A0A6B0VH70 (Putative hemolectin) in Ixodes ricinus

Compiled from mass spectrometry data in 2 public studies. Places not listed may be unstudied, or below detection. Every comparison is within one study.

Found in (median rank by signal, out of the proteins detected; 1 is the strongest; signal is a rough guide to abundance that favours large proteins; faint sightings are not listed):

hemocytes | rank 36 of 220 (1 study)

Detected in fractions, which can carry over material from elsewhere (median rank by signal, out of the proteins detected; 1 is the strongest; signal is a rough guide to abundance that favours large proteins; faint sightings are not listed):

hemolymph plasma, blood plasma | rank 73 of 310 (1 study)

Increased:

midgut of adult female Ixodes ricinus ticks; 11 days after detachment vs unfed: quantified only in 11 days after detach (n=3)